# Mus musculus Igf2r Cation-independent mannose-6-phosphate receptor (entries 1 to 208 of 417)

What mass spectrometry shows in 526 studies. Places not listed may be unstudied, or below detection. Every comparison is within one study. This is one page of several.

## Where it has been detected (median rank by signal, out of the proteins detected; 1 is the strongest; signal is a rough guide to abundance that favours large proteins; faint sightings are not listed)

- skin fibroblasts [#81 of 5400 (1 study)]
- embryonic heart ventricle [#26 of 500 (1 study)]
- embryo head [#120 of 7400 (1 study)]
- cardiac outflow tract [#110 of 6200 (1 study)]
- cortical astrocytes [#120 of 6500 (1 study)]
- MH22a cells [#150 of 6300 (1 study)]
- LLC cells [#170 of 5500 (1 study)]
- colon epithelium (Mus musculus with Citrobacter rodentium) [#200 of 6300 (1 study)]
- B16 cells [#190 of 5600 (1 study)]
- spinal cord neural stem cells [#280 of 5400 (1 study)]
- tail tendon [#190 of 2300 (1 study)]
- somites [#340 of 7500 (1 study)]
- pancreatic epithelial cells [#300 of 5400 (1 study)]
- anterior presomitic mesoderm [#420 of 7500 (1 study)]
- diaphragm [#390 of 6100 (1 study)]
- Th17 cells [#410 of 6000 (1 study)]
- posterior presomitic mesoderm [#470 of 7400 (1 study)]
- head [#470 of 5800 (1 study)]
- osteoclasts [#380 of 3400 (1 study)]
- primary myoblasts [#520 of 5000 (2 studies, 280 to 750)]
- gonadal white adipose tissue [#240 of 1000 (1 study)]
- colon epithelial cells [#510 of 4700 (5 studies, 470 to 1700)]
- lung fibroblasts [#700 of 7100 (1 study)]
- heart left ventricle [#570 of 4600 (4 studies, 120 to 1600)]
- activated CD4+ T cells [#580 of 4600 (2 studies, 500 to 660)]
- blood serum [#200 of 520 (1 study)]
- lens [#510 of 3100 (2 studies, 280 to 730)]
- pulmonary artery smooth muscle cells [#440 of 2200 (1 study)]
- N9 microglia [#760 of 6300 (1 study)]
- NCU10K cells [#580 of 3600 (1 study)]
- reprogrammed hepatocytes [#600 of 3800 (1 study)]
- podocytes [#720 of 5500 (2 studies, 180 to 1300)]
- KPK cells [#630 of 3700 (1 study)]
- lymph node T cells [#870 of 7000 (1 study)]
- amniotic fluid [#240 of 530 (1 study)]
- 3T3-L1 adipocytes [#600 of 3000 (1 study)]
- cytotoxic T cells [#900 of 6600 (5 studies, 360 to 970)]
- neocortex [#820 of 5100 (1 study)]
- NIH-3T3 cells [#830 of 5300 (4 studies, 400 to 2100)]
- cardiomyocytes [#850 of 5500 (3 studies, 540 to 1100)]
- cortical neurons (Mus musculus with West Nile virus) [#820 of 4800 (1 study)]
- muscle stem cells [#900 of 5900 (2 studies, 780 to 1000)]
- cortical cultures (Mus musculus with Human alphaherpesvirus 1) [#760 of 4100 (1 study)]
- embryonic fibroblasts [#840 of 5000 (25 studies, middle half 720 to 1500)]
- mIMCD-3 cells [#870 of 5100 (2 studies, 770 to 960)]
- MutuDC cells [#990 of 6400 (1 study)]
- naive CD4+ T cells [#800 of 4200 (2 studies, 720 to 880)]
- forepaw [#740 of 3500 (1 study)]
- RAW264.7 cells [#880 of 4900 (5 studies, 730 to 1100)]
- blastocyst [#830 of 4300 (4 studies, 430 to 1200)]
- bone marrow stromal cells [#360 of 800 (1 study)]
- nucleus pulposus [#830 of 4300 (1 study)]
- spermatogonia [#980 of 5900 (2 studies, 350 to 1600)]
- tenocytes [#1000 of 6200 (1 study)]
- saliva [#690 of 2700 (1 study)]
- KP-1 cells [#800 of 3600 (1 study)]
- bone marrow-derived macrophages (Mus musculus with Mycobacterium avium) [#620 of 2100 (1 study)]
- MIN6 cells [#1000 of 5600 (2 studies, 330 to 1700)]
- GT1-7 cells [#830 of 3700 (1 study)]
- γδT17 cells [#1100 of 6100 (1 study)]
- retinal progenitor cells [#990 of 4700 (1 study)]
- bone marrow-derived macrophages [#1100 of 5600 (10 studies, middle half 660 to 2500)]
- cortical cultures [#750 of 2700 (2 studies, 680 to 820)]
- gonadal white adipocytes [#1300 of 7600 (1 study)]
- 8-cell embryo [#920 of 3900 (2 studies, 890 to 960)]
- forebrain [#1300 of 7600 (1 study)]
- activated splenocytes [#1100 of 5000 (1 study)]
- gastric epithelial cells [#1000 of 4400 (1 study)]
- mini-oocytes [#1200 of 6000 (1 study)]
- blood plasma [#580 of 1400 (3 studies, 390 to 780)]
- spermatocytes [#1300 of 7000 (1 study)]
- MPC3 cells [#780 of 2500 (1 study)]
- cortex [#1300 of 6700 (1 study)]
- calvaria [#1100 of 4600 (1 study)]
- lung [#1300 of 6300 (15 studies, middle half 970 to 2500)]
- IMG microglial cells [#1400 of 7700 (2 studies, 1400 to 1500)]
- alveolar type 2 cells [#1000 of 3700 (1 study)]
- skin [#1200 of 5500 (2 studies, 870 to 1600)]
- preosteoclasts [#1300 of 5600 (1 study)]
- Y1 cells [#990 of 3400 (1 study)]
- intestine [#1400 of 6000 (4 studies, 700 to 2200)]
- renal proximal tubule cells [#790 of 2000 (1 study)]
- B16-F10 cells [#1500 of 7400 (1 study)]
- T cells [#1500 of 6800 (2 studies, 1200 to 1800)]
- ovary [#1500 of 6900 (2 studies, 1200 to 1800)]
- morula [#910 of 2400 (4 studies, 640 to 1400)]
- pancreatic islets [#1400 of 5700 (6 studies, 500 to 2000)]
- back skin [#1100 of 3600 (1 study)]
- BV-2 cells [#1200 of 4300 (4 studies, 900 to 3100)]
- neural stem cells [#1200 of 4000 (3 studies, 440 to 1400)]
- heart [#1200 of 4200 (24 studies, middle half 870 to 1800)]
- muscle satellite cells [#1000 of 2700 (1 study)]
- Th2 cells [#1700 of 7200 (2 studies, 1600 to 1800)]
- lung tumor [#1400 of 5000 (2 studies, 700 to 2100)]
- glomeruli [#2000 of 9700 (1 study)]
- embryo [#1500 of 5400 (2 studies, 650 to 2300)]
- kidney [#1600 of 5700 (21 studies, middle half 1200 to 2300)]
- macrophages [#1500 of 5500 (2 studies, 820 to 2200)]
- induced regulatory T cells [#1300 of 3800 (1 study)]
- intestinal organoids [#1400 of 4600 (3 studies, 1200 to 2500)]
- proximal colon [#1600 of 5900 (1 study)]
- right ventricle [#1500 of 4900 (3 studies, 1500 to 2200)]
- Hoxb8-FL cells [#1100 of 2600 (1 study)]
- lymph node fibroblastic reticular cells [#1100 of 2800 (1 study)]
- embryonic stem cells [#1500 of 5200 (21 studies, middle half 1300 to 2400)]
- intestinal crypts [#1300 of 3800 (2 studies)]
- bronchoalveolar lavage fluid [#940 of 1900 (2 studies, 730 to 1200)]
- fibroblasts [#1700 of 6400 (2 studies, 180 to 3300)]
- kidney tubules [#1700 of 6100 (2 studies, 1300 to 2100)]
- left ventricle [#1500 of 4800 (5 studies, 930 to 2300)]
- skeletal muscle [#1400 of 3800 (7 studies, 560 to 1900)]
- tendon [#1200 of 3000 (2 studies, 130 to 2300)]
- microglia [#1900 of 7400 (3 studies, 1600 to 4800)]
- distal colon [#1700 of 6000 (1 study)]
- bone marrow neutrophils [#1400 of 3800 (2 studies, 1300 to 1500)]
- epididymal white adipose tissue [#1700 of 5500 (4 studies, 1500 to 2400)]
- hepatocytes [#1800 of 6600 (3 studies, 910 to 2200)]
- spinal cord stem cell cultures [#2000 of 7700 (1 study)]
- liver sinusoidal endothelial cells [#1800 of 6500 (1 study)]
- CD8+ T cells [#1800 of 6600 (13 studies, middle half 900 to 3500)]
- ileum [#1800 of 6100 (1 study)]
- glomerulus [#1500 of 4200 (3 studies, 1400 to 1500)]
- MEF cells [#1700 of 5100 (1 study)]
- gastruloids [#1700 of 5000 (1 study)]
- sublingual gland [#1500 of 3900 (1 study)]
- full-grown oocytes [#1300 of 3200 (2 studies, 1300 to 1400)]
- cancer-associated fibroblasts [#1800 of 5500 (1 study)]
- right atrium [#1800 of 5500 (2 studies, 1200 to 2300)]
- dorsal root ganglion [#2200 of 7900 (3 studies, 850 to 2200)]
- spleen T cells [#1400 of 3300 (1 study)]
- MII oocytes [#1800 of 5200 (3 studies, 1600 to 2300)]
- synovial fluid cells [#1400 of 3100 (1 study)]
- C2C12 cells [#1900 of 6100 (2 studies, 1300 to 2500)]
- pancreatic cancer organoids [#1800 of 5100 (1 study)]
- left atrium [#1800 of 5300 (2 studies, 1200 to 2400)]
- cortico-hippocampal neurons [#1500 of 3800 (1 study)]
- kidney glomerulus [#2300 of 8800 (1 study)]
- thymus [#2200 of 7800 (3 studies, 1300 to 4600)]
- B cells [#2100 of 6800 (2 studies, 800 to 3300)]
- back skin dermis [#1100 of 1900 (1 study)]
- pericytes [#1800 of 5000 (1 study)]
- brain endothelial cells [#1800 of 4900 (4 studies, 1000 to 2700)]
- cortical GFP-negative cells [#1700 of 4700 (1 study)]
- C2C12 myotubes [#1900 of 5400 (2 studies, 1700 to 2000)]
- submandibular gland [#1600 of 3900 (1 study)]
- CGR8 cells [#2000 of 6000 (1 study)]
- cardiac endothelial cells [#1200 of 2100 (1 study)]
- colon (Mus musculus with Citrobacter rodentium) [#1800 of 4700 (1 study)]
- lung adenocarcinoma cells [#2000 of 5500 (1 study)]
- calvarial osteoblasts [#1800 of 4800 (1 study)]
- cerebrospinal fluid [#1100 of 1900 (2 studies, 1100 to 1200)]
- hippocampal CA pyramidal cell layer [#1700 of 3800 (1 study)]
- forebrain excitatory neurons [#1900 of 4700 (1 study)]
- visceral adipose tissue [#2200 of 6300 (2 studies, 1700 to 2600)]
- LM3 cells [#2100 of 5800 (1 study)]
- neuroblastoma tumor [#2500 of 8200 (2 studies, 2300 to 2700)]
- intestinal epithelial cells [#2300 of 7300 (1 study)]
- primary neurons [#2600 of 9200 (1 study)]
- subcutaneous adipose tissue [#2200 of 6200 (2 studies, 2000 to 2400)]
- dentate gyrus granule cell layer [#1700 of 3700 (1 study)]
- pluripotent stem cells [#2300 of 7000 (1 study)]
- testis [#2300 of 6600 (6 studies, 370 to 3800)]
- urine [#1300 of 2000 (1 study)]
- T-cell blasts [#1800 of 4100 (1 study)]
- ear dermis [#1300 of 2000 (1 study)]
- oocytes [#1700 of 3700 (3 studies, 930 to 2100)]
- small intestine epithelium [#1900 of 4200 (2 studies, 1700 to 2000)]
- hippocampal neurons [#2600 of 8000 (1 study)]
- stomach [#2500 of 7700 (3 studies, 1500 to 3400)]
- immortalized bone marrow-derived macrophages [#1800 of 3900 (4 studies, 1600 to 2000)]
- cerebral microvessels [#1400 of 2300 (1 study)]
- bone marrow [#2600 of 7600 (2 studies, 2400 to 2800)]
- small intestine [#2500 of 6900 (1 study)]
- brown adipose tissue [#2000 of 4700 (7 studies, 240 to 3700)]
- bone marrow-derived dendritic cells [#1700 of 3200 (1 study)]
- 1-cell embryo [#1500 of 2500 (1 study)]
- naive CD8+ T cells [#2100 of 4700 (2 studies, 1700 to 2400)]
- jejunum [#2200 of 5400 (3 studies, 1600 to 2500)]
- late 1-cell embryo [#2200 of 5200 (2 studies, 1900 to 2500)]
- gonadal adipose tissue [#2400 of 6400 (1 study)]
- cultured hippocampal neurons [#2000 of 4400 (1 study)]
- natural killer cells [#2100 of 4600 (2 studies, 1200 to 2900)]
- spleen [#2600 of 7000 (10 studies, middle half 2200 to 3900)]
- cortical neurons [#2300 of 5800 (6 studies, 750 to 2800)]
- soleus muscle [#2200 of 4900 (4 studies, 1400 to 2700)]
- glomerular endothelial cells [#2000 of 4000 (1 study)]
- mesangial cells [#1800 of 3500 (1 study)]
- activated B cells [#2800 of 7800 (2 studies, 2100 to 3500)]
- subcutaneous white adipose tissue [#2500 of 6100 (3 studies, 2300 to 2700)]
- embryonic cerebral cortex [#2500 of 6200 (2 studies, 2100 to 2800)]
- thalamus [#3000 of 8800 (1 study)]
- spinal cord macrophages [#3000 of 8400 (1 study)]
- pancreas [#2700 of 7000 (3 studies, 180 to 2800)]
- liver [#2400 of 5400 (56 studies, middle half 1600 to 3100)]
- thoracic aorta [#3000 of 7900 (1 study)]
- colon [#2100 of 3900 (9 studies, middle half 1500 to 2200)]
- hippocampus [#2400 of 5000 (12 studies, middle half 1900 to 2700)]
- large intestine [#2900 of 7300 (1 study)]
- sciatic nerve [#2800 of 6700 (4 studies, 1200 to 4100)]
- nucleus accumbens [#2500 of 5400 (1 study)]
- spleen B cells [#2700 of 5900 (2 studies, 2400 to 3000)]
- late 2-cell embryo [#2500 of 5200 (2 studies, 2000 to 3000)]
- adipose tissue [#2800 of 6500 (1 study)]
- brain [#2800 of 6300 (18 studies, middle half 2200 to 3300)]
- quadriceps muscle [#2400 of 4700 (2 studies, 1900 to 3000)]
- cultured microglia [#3000 of 7000 (1 study)]
- aorta [#2400 of 4600 (2 studies, 2100 to 2800)]
- muscle-tendon junction [#2100 of 3400 (1 study)]